Title: Sushi domain-containing protein (LOC515150), Bos taurus

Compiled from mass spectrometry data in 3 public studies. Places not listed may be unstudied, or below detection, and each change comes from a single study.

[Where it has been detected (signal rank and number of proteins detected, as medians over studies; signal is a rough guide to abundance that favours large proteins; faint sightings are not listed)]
* cumulus cells — rank 59 of 2100 (1 study)
* testis — rank 990 of 4400 (1 study)

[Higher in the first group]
* subclinical mastitis vs healthy, in blood serum of dairy cows: 1.4x (n=10)